Protein inventory of adult mouse retina from diabetic and control mice (rows 1–512 of 2050)

Retinas were taken from male mice with type 1 diabetes about 16 weeks after onset, and from age-matched controls. Diabetes came either from the Akita mutation, which makes insulin misfold so beta cells fail, or from streptozotocin, a toxin that destroys insulin-producing beta cells. Both models are used to study diabetic retinopathy. Here diabetic and control retinas are considered together to show what the tissue contains.

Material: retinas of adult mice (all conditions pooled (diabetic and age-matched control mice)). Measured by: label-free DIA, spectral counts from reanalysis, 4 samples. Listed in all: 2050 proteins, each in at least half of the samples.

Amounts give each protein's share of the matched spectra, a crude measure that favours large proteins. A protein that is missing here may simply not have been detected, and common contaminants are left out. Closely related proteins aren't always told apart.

gene	description	amount (%)
Sptan1	Spectrin alpha chain, non-erythrocytic 1	0.78
Dync1h1	Cytoplasmic dynein 1 heavy chain 1	0.7
Sptbn1	Spectrin beta chain, non-erythrocytic 1	0.65
Cltc	Clathrin heavy chain 1	0.51
Map1b	Microtubule-associated protein 1B	0.51
Eno1	Alpha-enolase	0.49
Crocc	Rootletin	0.49
Pkm	Pyruvate kinase PKM	0.47
Atp1a3	Sodium/potassium-transporting ATPase subunit alpha-3	0.45
Tubb5	Tubulin beta-5 chain	0.41
Epb41l2	Band 4.1-like protein 2	0.38
Hsp90aa1	Heat shock protein HSP 90-alpha	0.37
Rbp3	Retinol-binding protein 3	0.36
Ncam1	Neural cell adhesion molecule 1	0.36
Actb	Actin, cytoplasmic 1	0.34
Lmnb1	Lamin-B1	0.34
Sag	S-arrestin	0.34
Hspa8	Heat shock cognate 71 kDa protein	0.34
Vcp	Transitional endoplasmic reticulum ATPase	0.33
Aldoa	Fructose-bisphosphate aldolase A	0.33
Tuba1a	Tubulin alpha-1A chain	0.32
Vim	Vimentin	0.32
Pgk1	Phosphoglycerate kinase 1	0.31
Gapdh	Glyceraldehyde-3-phosphate dehydrogenase	0.3
Atp5f1a	ATP synthase F(1) complex subunit alpha, mitochondrial	0.3
Map4	Microtubule-associated protein 4	0.3
Atp5f1b	ATP synthase F(1) complex catalytic subunit beta, mitochondrial	0.29
Ckb	Creatine kinase B-type	0.28
Hk1	Hexokinase-1	0.28
Uba1	Ubiquitin-like modifier-activating enzyme 1	0.27
Tkt	Transketolase	0.27
Dpysl2	Dihydropyrimidinase-related protein 2	0.27
Dnm1	Dynamin-1	0.26
Pde6a	Rod cGMP-specific 3',5'-cyclic phosphodiesterase subunit alpha	0.25
Hspa4l	Heat shock 70 kDa protein 4L	0.25
Nsf	Vesicle-fusing ATPase	0.25
Stxbp1	Syntaxin-binding protein 1	0.25
Glul	Glutamine synthetase	0.23
Atp1a1	Sodium/potassium-transporting ATPase subunit alpha-1	0.23
Aco2	Aconitate hydratase, mitochondrial	0.23
H4c1	Histone H4	0.22
Hnrnpa2b1	Heterogeneous nuclear ribonucleoproteins A2/B1	0.22
Ank2	Ankyrin-2	0.22
Atp6v1a	V-type proton ATPase catalytic subunit A	0.21
Hnrnpk	Heterogeneous nuclear ribonucleoprotein K	0.21
Map6	Microtubule-associated protein 6	0.21
Pygm	Glycogen phosphorylase, muscle form	0.21
Acly	ATP-citrate synthase	0.21
Immt	MICOS complex subunit Mic60	0.21
Pfkl	ATP-dependent 6-phosphofructokinase, liver type	0.21
Mdh2	Malate dehydrogenase, mitochondrial	0.21
Slc25a4	ADP/ATP translocase 1	0.2
Hspa4	Heat shock 70 kDa protein 4	0.2
Gdi1	Rab GDP dissociation inhibitor alpha	0.2
Got1	Aspartate aminotransferase, cytoplasmic	0.2
Gnat1	Guanine nucleotide-binding protein G(t) subunit alpha-1	0.2
Myh9	Myosin-9	0.2
Hspd1	60 kDa heat shock protein, mitochondrial	0.2
Actn4	Alpha-actinin-4	0.2
Hspa9	Stress-70 protein, mitochondrial	0.2
Khsrp	Far upstream element-binding protein 2	0.19
Hspa1b	Heat shock 70 kDa protein 1B	0.19
Hnrnpm	Heterogeneous nuclear ribonucleoprotein M	0.19
Gpi	Glucose-6-phosphate isomerase	0.19
Cadps	Calcium-dependent secretion activator 1	0.19
Hsp90b1	Endoplasmin	0.19
Slc24a1	Sodium/potassium/calcium exchanger 1	0.18
Hnrnpu	Heterogeneous nuclear ribonucleoprotein U	0.18
Pgam1	Phosphoglycerate mutase 1	0.18
Ncl	Nucleolin	0.18
Aldoc	Fructose-bisphosphate aldolase C	0.18
Matr3	Matrin-3	0.18
Hnrnpl	Heterogeneous nuclear ribonucleoprotein L	0.18
Pdia3	Protein disulfide-isomerase A3	0.18
Hspa5	Endoplasmic reticulum chaperone BiP	0.18
Map2	Microtubule-associated protein 2	0.18
Cand1	Cullin-associated NEDD8-dissociated protein 1	0.18
Abca4	Retinal-specific phospholipid-transporting ATPase ABCA4	0.18
Ddx5	Probable ATP-dependent RNA helicase DDX5	0.18
Slc25a12	Electrogenic aspartate/glutamate antiporter SLC25A12, mitochondrial	0.17
Prpf8	Pre-mRNA-processing-splicing factor 8	0.17
Ndufs1	NADH-ubiquinone oxidoreductase 75 kDa subunit, mitochondrial	0.17
Ogdh	2-oxoglutarate dehydrogenase complex component E1	0.17
Tpi1	Triosephosphate isomerase	0.17
Mecp2	Methyl-CpG-binding protein 2	0.17
Vdac1	Non-selective voltage-gated ion channel VDAC1	0.17
Cct3	T-complex protein 1 subunit gamma	0.17
Pdc	Phosducin	0.17
Cct8	T-complex protein 1 subunit theta	0.17
Hba-a1	Alpha globin 1	0.17
Slc12a5	Solute carrier family 12 member 5	0.17
Synj1	Synaptojanin-1	0.17
Aldh1a1	Aldehyde dehydrogenase 1A1	0.16
Got2	Aspartate aminotransferase, mitochondrial	0.16
Dhx9	ATP-dependent RNA helicase A	0.16
Eef2	Elongation factor 2	0.16
Ap2a2	AP-2 complex subunit alpha-2	0.16
Syn1	Synapsin-1	0.16
Ap2b1	AP-2 complex subunit beta	0.16
Rtn4	Reticulon-4	0.16
Lmnb2	Lamin-B2	0.16
Pgm1	Phosphoglucomutase-1	0.16
Stip1	Stress-induced-phosphoprotein 1	0.16
Macroh2a1	Core histone macro-H2A.1	0.16
Snrnp200	U5 small nuclear ribonucleoprotein 200 kDa helicase	0.15
Cryab	Alpha-crystallin B chain	0.15
Hsp90ab1	Heat shock protein HSP 90-beta	0.15
Ca2	Carbonic anhydrase 2	0.15
Hnrnpul2	Heterogeneous nuclear ribonucleoprotein U-like protein 2	0.15
Tf	Serotransferrin	0.15
Canx	Calnexin	0.15
H2bc18	Histone H2B type 2-B	0.15
Ywhae	14-3-3 protein epsilon	0.15
Myef2	Myelin expression factor 2	0.15
Eno2	Gamma-enolase	0.15
Atp2b1	Plasma membrane calcium-transporting ATPase 1	0.15
Syt1	Synaptotagmin-1	0.15
Npepps	Puromycin-sensitive aminopeptidase	0.15
Ldha	L-lactate dehydrogenase A chain	0.14
P4hb	Protein disulfide-isomerase	0.14
Cct4	T-complex protein 1 subunit delta	0.14
Epb41l3	Band 4.1-like protein 3	0.14
Psip1	PC4 and SFRS1-interacting protein	0.14
Prdx6	Peroxiredoxin-6	0.14
Hk2	Hexokinase-2	0.14
Dpysl3	Dihydropyrimidinase-related protein 3	0.14
Pygb	Glycogen phosphorylase, brain form	0.14
Gucy2e	Retinal guanylyl cyclase 1	0.14
Wdr1	WD repeat-containing protein 1	0.14
Grk1	Rhodopsin kinase GRK1	0.13
Mpp2	MAGUK p55 subfamily member 2	0.13
Ppia	Peptidyl-prolyl cis-trans isomerase A	0.13
Ywhaz	14-3-3 protein zeta/delta	0.13
Lta4h	Leukotriene A-4 hydrolase	0.13
Ganab	Neutral alpha-glucosidase AB	0.13
Pfkp	ATP-dependent 6-phosphofructokinase, platelet type	0.13
Uqcrc2	Cytochrome b-c1 complex subunit 2, mitochondrial	0.13
Mdh1	Malate dehydrogenase, cytoplasmic	0.13
Tln2	Talin-2	0.13
Rlbp1	Retinaldehyde-binding protein 1	0.13
Crybb3	Beta-crystallin B3	0.13
Sfpq	Splicing factor, proline- and glutamine-rich	0.13
Myh10	Myosin-10	0.13
Rbmxl1	RNA binding motif protein, X-linked-like-1	0.13
Flna	Filamin-A	0.13
Pacsin1	Protein kinase C and casein kinase substrate in neurons protein 1	0.13
Top2b	DNA topoisomerase 2-beta	0.13
Gnao1	Guanine nucleotide-binding protein G(o) subunit alpha	0.13
Nono	Non-POU domain-containing octamer-binding protein	0.13
Amph	Amphiphysin	0.13
Hnrnpr	Heterogeneous nuclear ribonucleoprotein Q	0.13
Myo5a	Unconventional myosin-Va	0.13
Cp	Ceruloplasmin	0.13
Uqcrc1	Cytochrome b-c1 complex subunit 1, mitochondrial	0.13
Calr	Calreticulin	0.13
Ddx39b	Spliceosome RNA helicase Ddx39b	0.13
Pcbp1	Poly(rC)-binding protein 1	0.13
Gnb1	Guanine nucleotide-binding protein G(I)/G(S)/G(T) subunit beta-1	0.13
Trim28	Transcription intermediary factor 1-beta	0.13
Ahcy	Adenosylhomocysteinase	0.13
Myh11	Myosin-11	0.12
Ilf3	Interleukin enhancer-binding factor 3	0.12
Atp6v1b2	V-type proton ATPase subunit B, brain isoform	0.12
Hnrnph1	Heterogeneous nuclear ribonucleoprotein H	0.12
Snap91	Clathrin coat assembly protein AP180	0.12
Slc3a2	Amino acid transporter heavy chain SLC3A2	0.12
Abat	4-aminobutyrate aminotransferase, mitochondrial	0.12
Ppa1	Inorganic pyrophosphatase	0.12
Ssb	Lupus La protein homolog	0.12
Sucla2	Succinate--CoA ligase [ADP-forming] subunit beta, mitochondrial	0.12
Impdh1	Inosine-5'-monophosphate dehydrogenase 1	0.12
Dpysl4	Dihydropyrimidinase-related protein 4	0.12
Atp6v1e1	V-type proton ATPase subunit E 1	0.12
Glud1	Glutamate dehydrogenase 1, mitochondrial	0.12
Stx1b	Syntaxin-1B	0.12
Camk2d	Calcium/calmodulin-dependent protein kinase type II subunit delta	0.12
Add1	Alpha-adducin	0.12
Rtcb	RNA-splicing ligase RtcB homolog	0.12
Dctn2	Dynactin subunit 2	0.12
Epb41	Protein 4.1	0.12
Rpn1	Dolichyl-diphosphooligosaccharide--protein glycosyltransferase subunit 1	0.12
Marcks	Myristoylated alanine-rich C-kinase substrate	0.12
Atp6v0a1	V-type proton ATPase 116 kDa subunit a 1	0.12
Basp1	Brain acid soluble protein 1	0.11
Sf3b1	Splicing factor 3B subunit 1	0.11
H1-3	Histone H1.3	0.11
Idh1	Isocitrate dehydrogenase [NADP] cytoplasmic	0.11
Rcvrn	Recoverin	0.11
Cngb1	Cyclic nucleotide-gated channel beta-1	0.11
Cct5	T-complex protein 1 subunit epsilon	0.11
Anp32a	Acidic leucine-rich nuclear phosphoprotein 32 family member A	0.11
Dctn1	Dynactin subunit 1	0.11
Septin7	Septin-7	0.11
Eef1a2	Elongation factor 1-alpha 2	0.11
Ctnna1	Catenin alpha-1	0.11
Slc25a11	Mitochondrial 2-oxoglutarate/malate carrier protein	0.11
Cct2	T-complex protein 1 subunit beta	0.11
Ddx1	ATP-dependent RNA helicase DDX1	0.11
Cct7	T-complex protein 1 subunit eta	0.11
Hnrnpc	Heterogeneous nuclear ribonucleoproteins C1/C2	0.11
Fasn	Fatty acid synthase	0.11
Dnm3	Dynamin-3	0.11
Gfap	Glial fibrillary acidic protein	0.11
Fam169a	Soluble lamin-associated protein of 75 kDa	0.11
Fkbp4	Peptidyl-prolyl cis-trans isomerase FKBP4	0.11
Rab1a	Ras-related protein Rab-1A	0.11
Pde6b	Rod cGMP-specific 3',5'-cyclic phosphodiesterase subunit beta	0.11
Hp1bp3	Heterochromatin protein 1-binding protein 3	0.11
Atp2a2	Sarcoplasmic/endoplasmic reticulum calcium ATPase 2	0.11
Ldhb	L-lactate dehydrogenase B chain	0.1
Glod4	Glyoxalase domain-containing protein 4	0.1
Hmgb1	High mobility group protein B1	0.1
Rps3	Small ribosomal subunit protein uS3	0.1
Pabpc1	Polyadenylate-binding protein 1	0.1
Uba2	SUMO-activating enzyme subunit 2	0.1
Kif5b	Kinesin-1 heavy chain	0.1
Smc3	Structural maintenance of chromosomes protein 3	0.1
Ckap4	Cytoskeleton-associated protein 4	0.1
Dlat	Dihydrolipoyllysine-residue acetyltransferase component of pyruvate dehydrogenase complex, mitochondrial	0.1
Slc25a3	Solute carrier family 25 member 3	0.1
Crybb1	Beta-crystallin B1	0.1
Ppp2r1a	Serine/threonine-protein phosphatase 2A 65 kDa regulatory subunit A alpha isoform	0.1
Anxa5	Annexin A5	0.1
Hnrnpd	Heterogeneous nuclear ribonucleoprotein D0	0.1
Cadm2	Cell adhesion molecule 2	0.1
Chd4	Chromodomain-helicase-DNA-binding protein 4	0.1
Me1	NADP-dependent malic enzyme	0.1
Aars1	Alanine--tRNA ligase, cytoplasmic	0.1
Acsl6	Long-chain-fatty-acid--CoA ligase 6	0.1
Ddx17	Probable ATP-dependent RNA helicase DDX17	0.1
Rho	Rhodopsin	0.096
Ddah1	N(G),N(G)-dimethylarginine dimethylaminohydrolase 1	0.096
Srsf1	Serine/arginine-rich splicing factor 1	0.096
Pgd	6-phosphogluconate dehydrogenase, decarboxylating	0.096
Bsg	Basigin	0.096
Rack1	Small ribosomal subunit protein RACK1	0.096
Dlg4	Disks large homolog 4	0.096
Tcp1	T-complex protein 1 subunit alpha	0.095
Atp5f1c	ATP synthase F(1) complex subunit gamma, mitochondrial	0.095
Pebp1	Phosphatidylethanolamine-binding protein 1	0.095
Cbr1	Carbonyl reductase [NADPH] 1	0.095
Pitpnm1	Membrane-associated phosphatidylinositol transfer protein 1	0.095
C2cd2l	Phospholipid transfer protein C2CD2L	0.095
Hadha	Trifunctional enzyme subunit alpha, mitochondrial	0.095
Ap2m1	AP-2 complex subunit mu	0.095
Dhx15	ATP-dependent RNA helicase DHX15	0.095
Rpl4	Large ribosomal subunit protein uL4	0.095
Aldh3a1	Aldehyde dehydrogenase, dimeric NADP-preferring	0.094
Add3	Gamma-adducin	0.092
Park7	Parkinson disease protein 7 homolog	0.092
Cs	Citrate synthase, mitochondrial	0.092
Pa2g4	Proliferation-associated protein 2G4	0.092
Prdx1	Peroxiredoxin-1	0.092
H2ax	Histone H2AX	0.092
Hibadh	3-hydroxyisobutyrate dehydrogenase, mitochondrial	0.092
Cndp2	Cytosolic non-specific dipeptidase	0.092
Lmna	Prelamin-A/C	0.092
Atp6v1c1	V-type proton ATPase subunit C 1	0.092
Yars1	Tyrosine--tRNA ligase, cytoplasmic	0.092
Ddb1	DNA damage-binding protein 1	0.092
Rpl7	Large ribosomal subunit protein uL30	0.091
Rab3a	Ras-related protein Rab-3A	0.091
Sv2a	Synaptic vesicle glycoprotein 2A	0.091
Usp5	Ubiquitin carboxyl-terminal hydrolase 5	0.091
Prdx2	Peroxiredoxin-2	0.091
Hnrnpa1	Heterogeneous nuclear ribonucleoprotein A1	0.091
Idh3a	Isocitrate dehydrogenase [NAD] subunit alpha, mitochondrial	0.091
Anp32e	Acidic leucine-rich nuclear phosphoprotein 32 family member E	0.091
Atp6v1h	V-type proton ATPase subunit H	0.091
Crmp1	Dihydropyrimidinase-related protein 1	0.091
Gdi2	Rab GDP dissociation inhibitor beta	0.091
Gstp1	Glutathione S-transferase P 1	0.09
Dstn	Destrin	0.088
Nsfl1c	NSFL1 cofactor p47	0.088
Eprs1	Bifunctional glutamate/proline--tRNA ligase	0.088
Crygs	Gamma-crystallin S	0.088
Slc25a5	ADP/ATP translocase 2	0.088
Rtn1	Reticulon-1	0.088
Snap25	Synaptosomal-associated protein 25	0.088
Pak2	Serine/threonine-protein kinase PAK 2	0.088
Atp5po	ATP synthase peripheral stalk subunit OSCP, mitochondrial	0.087
Glo1	Lactoylglutathione lyase	0.087
Ddah2	Putative hydrolase DDAH2	0.087
Cfl1	Cofilin-1	0.087
Eif4a1	Eukaryotic initiation factor 4A-I	0.087
Smarcc2	SWI/SNF complex subunit SMARCC2	0.087
Aldh2	Aldehyde dehydrogenase, mitochondrial	0.087
Actr1a	Alpha-centractin	0.087
Rdh12	Retinol dehydrogenase 12	0.087
Pfkm	ATP-dependent 6-phosphofructokinase, muscle type	0.086
Hmgb2	High mobility group protein B2	0.086
Ina	Alpha-internexin	0.086
Eef1g	Elongation factor 1-gamma	0.086
Nfasc	Neurofascin	0.086
Cct6a	T-complex protein 1 subunit zeta	0.084
Rom1	Rod outer segment membrane protein 1	0.084
Stx3	Syntaxin-3	0.084
Hspa12a	Heat shock 70 kDa protein 12A	0.084
Impg1	Interphotoreceptor matrix proteoglycan 1	0.083
Pdhb	Pyruvate dehydrogenase E1 component subunit beta, mitochondrial	0.083
Qdpr	Dihydropteridine reductase	0.083
Sh3gl2	Endophilin-A1	0.083
Pdia4	Protein disulfide-isomerase A4	0.083
Ctnnb1	Catenin beta-1	0.083
Msn	Moesin	0.083
Eif4a3	Eukaryotic initiation factor 4A-III	0.083
Map1a	Microtubule-associated protein 1A	0.082
Pfas	Phosphoribosylformylglycinamidine synthase	0.082
Ppp2ca	Serine/threonine-protein phosphatase 2A catalytic subunit alpha isoform	0.082
Tulp1	Tubby-related protein 1	0.082
Rpsa	Small ribosomal subunit protein uS2	0.082
Gphn	Gephyrin	0.082
Aak1	AP2-associated protein kinase 1	0.082
Ddt	D-dopachrome decarboxylase	0.082
Ywhaq	14-3-3 protein theta	0.082
Vdac2	Non-selective voltage-gated ion channel VDAC2	0.082
Taldo1	Transaldolase	0.082
Gstm1	Glutathione S-transferase Mu 1	0.082
Hdgf	Hepatoma-derived growth factor	0.082
Gls	Glutaminase kidney isoform, mitochondrial	0.082
Vcl	Vinculin	0.081
Vps35	Vacuolar protein sorting-associated protein 35	0.08
Idh3b	Isocitrate dehydrogenase	0.08
Srsf4	Serine/arginine-rich splicing factor 4	0.08
Atp5pd	ATP synthase peripheral stalk subunit d, mitochondrial	0.079
Tomm70	Mitochondrial import receptor subunit TOM70	0.079
Arl3	ADP-ribosylation factor-like protein 3	0.079
Vat1l	Synaptic vesicle membrane protein VAT-1 homolog-like	0.079
Dpysl5	Dihydropyrimidinase-related protein 5	0.079
Eef1a1	Elongation factor 1-alpha 1	0.079
Dld	Dihydrolipoyl dehydrogenase, mitochondrial	0.079
Bpnt1	3'(2'),5'-bisphosphate nucleotidase 1	0.079
Spr	Sepiapterin reductase	0.079
Agpat3	1-acyl-sn-glycerol-3-phosphate acyltransferase gamma	0.079
Rab14	Ras-related protein Rab-14	0.079
Rgs9	Regulator of G-protein signaling 9	0.078
Hmgn5	High mobility group nucleosome-binding domain-containing protein 5	0.078
Sf3b2	Splicing factor 3B subunit 2	0.078
Pura	Transcriptional activator protein Pur-alpha	0.078
Gtf2i	General transcription factor II-I	0.078
Ppp1r7	Protein phosphatase 1 regulatory subunit 7	0.078
Tmpo	Lamina-associated polypeptide 2, isoforms beta/delta/epsilon/gamma	0.078
Cse1l	Exportin-2	0.078
Atp1a2	Sodium/potassium-transporting ATPase subunit alpha-2	0.077
Rplp0	Large ribosomal subunit protein uL10	0.077
Ywhab	14-3-3 protein beta/alpha	0.077
Ywhag	14-3-3 protein gamma	0.077
Raly	RNA-binding protein Raly	0.077
Tardbp	TAR DNA-binding protein 43	0.075
Elavl1	ELAV-like protein 1	0.075
Slc25a22	Mitochondrial glutamate carrier 1	0.075
Rab2a	Ras-related protein Rab-2A	0.075
Safb	Scaffold attachment factor B1	0.075
Acat1	Acetyl-CoA acetyltransferase, mitochondrial	0.075
Oxct1	Succinyl-CoA:3-ketoacid coenzyme A transferase 1, mitochondrial	0.075
Sv2b	Synaptic vesicle glycoprotein 2B	0.074
Gm6793	Heterogeneous nuclear ribonucleoprotein A3	0.074
Sec22b	Vesicle-trafficking protein SEC22b	0.074
Cntn1	Contactin-1	0.074
Rph3a	Rabphilin-3A	0.074
Ybx3	Y-box-binding protein 3	0.074
Rps27a	Ubiquitin-ribosomal protein eS31 fusion protein	0.074
Rab7a	Ras-related protein Rab-7a	0.074
Sdha	Succinate dehydrogenase [ubiquinone] flavoprotein subunit, mitochondrial	0.074
Dars1	Aspartate--tRNA ligase, cytoplasmic	0.074
Hadhb	Trifunctional enzyme subunit beta, mitochondrial	0.073
Eif4b	Eukaryotic translation initiation factor 4B	0.073
Farsb	Phenylalanine--tRNA ligase beta subunit	0.073
Rps4x	Small ribosomal subunit protein eS4	0.073
Mta2	Metastasis-associated protein MTA2	0.073
Otub1	Ubiquitin thioesterase OTUB1	0.073
H1-0	Histone H1.0	0.073
Rpl3	Large ribosomal subunit protein uL3	0.073
Ogdhl	2-oxoglutarate dehydrogenase-like, mitochondrial	0.073
Rps2	Small ribosomal subunit protein uS5	0.073
Napg	Gamma-soluble NSF attachment protein	0.073
Aldh7a1	Alpha-aminoadipic semialdehyde dehydrogenase	0.072
Ilf2	Interleukin enhancer-binding factor 2	0.071
Macroh2a2	Core histone macro-H2A.2	0.071
Ndufv1	NADH dehydrogenase [ubiquinone] flavoprotein 1, mitochondrial	0.071
Akr1a1	Aldo-keto reductase family 1 member A1	0.071
Psmc5	26S proteasome regulatory subunit 8	0.071
Ppa2	Inorganic pyrophosphatase 2, mitochondrial	0.071
Acaa2	3-ketoacyl-CoA thiolase, mitochondrial	0.07
Ckmt1	Creatine kinase U-type, mitochondrial	0.07
Capza2	F-actin-capping protein subunit alpha-2	0.07
Gstm5	Glutathione S-transferase Mu 5	0.07
Acin1	Apoptotic chromatin condensation inducer in the nucleus	0.07
Sod2	Superoxide dismutase [Mn], mitochondrial	0.07
Ap3b2	AP-3 complex subunit beta-2	0.07
Oat	Ornithine aminotransferase, mitochondrial	0.07
Pcbp3	Poly(rC)-binding protein 3	0.07
Pdha1	Pyruvate dehydrogenase E1 component subunit alpha, somatic form, mitochondrial	0.07
Aldh5a1	Succinate-semialdehyde dehydrogenase, mitochondrial	0.07
Rs1	Retinoschisin	0.07
Ran	GTP-binding nuclear protein Ran	0.07
Tufm	Elongation factor Tu, mitochondrial	0.07
Rbm14	RNA-binding protein 14	0.07
Purb	Transcriptional regulator protein Pur-beta	0.07
Ap2a1	AP-2 complex subunit alpha-1	0.07
Anxa6	Annexin A6	0.069
Ddx3x	ATP-dependent RNA helicase DDX3X	0.069
Myo6	Unconventional myosin-VI	0.069
Msi1	RNA-binding protein Musashi homolog 1	0.069
Sae1	SUMO-activating enzyme subunit 1	0.069
Tagln3	Transgelin-3	0.069
Crym	Ketimine reductase mu-crystallin	0.069
Smarca5	SWI/SNF-related matrix-associated actin-dependent regulator of chromatin subfamily A member 5	0.069
Cap1	Adenylyl cyclase-associated protein 1	0.069
Tcea1	Transcription elongation factor A protein 1	0.069
Fus	RNA-binding protein FUS	0.069
Ndrg2	Protein NDRG2	0.069
Csnk2a1	Casein kinase II subunit alpha	0.068
Suclg1	Succinate--CoA ligase [ADP/GDP-forming] subunit alpha, mitochondrial	0.068
Ap1b1	AP-1 complex subunit beta-1	0.068
Serpina3k	Serine protease inhibitor A3K	0.068
Atp5pb	ATP synthase peripheral stalk subunit b, mitochondrial	0.068
Tln1	Talin-1	0.068
Napb	Beta-soluble NSF attachment protein	0.067
Fscn1	Fascin	0.067
Srrt	Serrate RNA effector molecule homolog	0.067
Scrn1	Secernin-1	0.067
Serbp1	SERPINE1 mRNA-binding protein 1	0.067
Rab11b	Ras-related protein Rab-11B	0.067
Psmd3	26S proteasome non-ATPase regulatory subunit 3	0.067
Rpl6	Large ribosomal subunit protein eL6	0.067
Mapk1	Mitogen-activated protein kinase 1	0.066
Thrap3	Thyroid hormone receptor-associated protein 3	0.066
Eef1d	Elongation factor 1-delta	0.066
Npm1	Nucleophosmin	0.066
Cnga1	Cyclic nucleotide-gated channel alpha-1	0.066
Rps9	Small ribosomal subunit protein uS4	0.066
Hcfc1	Host cell factor 1	0.066
Rbbp4	Histone-binding protein RBBP4	0.066
Cryba2	Beta-crystallin A2	0.065
Napa	Alpha-soluble NSF attachment protein	0.065
Snrpa1	U2 small nuclear ribonucleoprotein A'	0.065
Ndufv2	NADH dehydrogenase [ubiquinone] flavoprotein 2, mitochondrial	0.065
Pfn1	Profilin-1	0.065
Sfxn3	Sideroflexin-3	0.065
Numa1	Nuclear mitotic apparatus protein 1	0.065
Dmxl2	DmX-like protein 2	0.065
Ppid	Peptidyl-prolyl cis-trans isomerase D	0.065
Nme1	Nucleoside diphosphate kinase A	0.065
Rps8	Small ribosomal subunit protein eS8	0.065
Oxr1	Oxidation resistance protein 1	0.065
Rps19	Small ribosomal subunit protein eS19	0.065
H1-1	Histone H1.1	0.065
Psma1	Proteasome subunit alpha type-1	0.065
Anxa1	Annexin A1	0.064
Rpl12	Large ribosomal subunit protein uL11	0.064
Phb1	Prohibitin 1	0.064
Nipsnap2	Protein NipSnap homolog 2	0.064
Sf3a1	Splicing factor 3A subunit 1	0.064
Ptbp2	Polypyrimidine tract-binding protein 2	0.064
Tubb4b	Tubulin beta-4B chain	0.064
Tubb2a	Tubulin beta-2A chain	0.064
Smc1a	Structural maintenance of chromosomes protein 1A	0.063
Mapre3	Microtubule-associated protein RP/EB family member 3	0.063
Aifm1	Apoptosis-inducing factor 1, mitochondrial	0.063
Hnrnpa0	Heterogeneous nuclear ribonucleoprotein A0	0.063
Rps6	Small ribosomal subunit protein eS6	0.063
Cyb5r3	NADH-cytochrome b5 reductase 3	0.063
Api5	Apoptosis inhibitor 5	0.063
Nptn	Neuroplastin	0.063
Eif2s1	Eukaryotic translation initiation factor 2 subunit 1	0.063
Bin1	Myc box-dependent-interacting protein 1	0.063
Fubp1	Far upstream element-binding protein 1	0.063
Uqcrfs1	Cytochrome b-c1 complex subunit Rieske, mitochondrial	0.062
Phb2	Prohibitin-2	0.062
Ppib	Peptidyl-prolyl cis-trans isomerase B	0.061
Etfb	Electron transfer flavoprotein subunit beta	0.061
Tubb3	Tubulin beta-3 chain	0.061
Slc32a1	Vesicular inhibitory amino acid transporter	0.061
Prpf19	Pre-mRNA-processing factor 19	0.061
Grhpr	Glyoxylate reductase/hydroxypyruvate reductase	0.061
Scgn	Secretagogin	0.061
Cbx3	Chromobox protein homolog 3	0.061
Sf3b3	Splicing factor 3B subunit 3	0.061
Rpl7a	Large ribosomal subunit protein eL8	0.061
Pdxp	Chronophin	0.061
Selenbp1	Methanethiol oxidase	0.061
H3-3a	Histone H3.3	0.061
Copa	Coatomer subunit alpha	0.061
Erlin2	Erlin-2	0.061
Atp6v1d	V-type proton ATPase subunit D	0.061
Acta2	Actin, aortic smooth muscle	0.061
Actr2	Actin-related protein 2	0.061
Psmb5	Proteasome subunit beta type-5	0.061
Camkv	CaM kinase-like vesicle-associated protein	0.061
Psmc2	26S proteasome regulatory subunit 7	0.061
Atp1b1	Sodium/potassium-transporting ATPase subunit beta-1	0.061
Dlg2	Disks large homolog 2	0.061
Ccar2	Cell cycle and apoptosis regulator protein 2	0.06
G6pdx	Glucose-6-phosphate 1-dehydrogenase X	0.06
Ctbp2	C-terminal-binding protein 2	0.059
Cul5	Cullin-5	0.059
Ube2v1	Ubiquitin-conjugating enzyme E2 variant 1	0.059
Rufy3	Protein RUFY3	0.059
Gars1	Glycine--tRNA ligase	0.059
Ddx46	Probable ATP-dependent RNA helicase DDX46	0.059
Rbm39	RNA-binding protein 39	0.059
Eif2s3x	Eukaryotic translation initiation factor 2 subunit 3, X-linked	0.059
Capzb	F-actin-capping protein subunit beta	0.059
Hnrnph3	Heterogeneous nuclear ribonucleoprotein H3	0.059
Rps18	Small ribosomal subunit protein uS13	0.059
Septin8	Septin-8	0.059
Psmc6	26S proteasome regulatory subunit 10B	0.059
Sars1	Serine--tRNA ligase, cytoplasmic	0.059
Tnr	Tenascin-R	0.059
St13	Hsc70-interacting protein	0.059
Ruvbl2	RuvB-like 2	0.059

Photoreceptor proteins stand out, including rod arrestin (Sag), the rod phosphodiesterase alpha subunit (Pde6a), rootletin of the photoreceptor ciliary rootlet, and interphotoreceptor retinoid-binding protein (Rbp3), alongside neuronal cytoskeleton, glycolytic enzymes and Müller glial glutamine synthetase. Spectral counting favours long proteins, which helps explain why spectrins and dynein heavy chain lead the list. Haemoglobin and albumin reflect blood in the tissue, and the alpha- and beta-crystallins may come partly from lens carried over during dissection.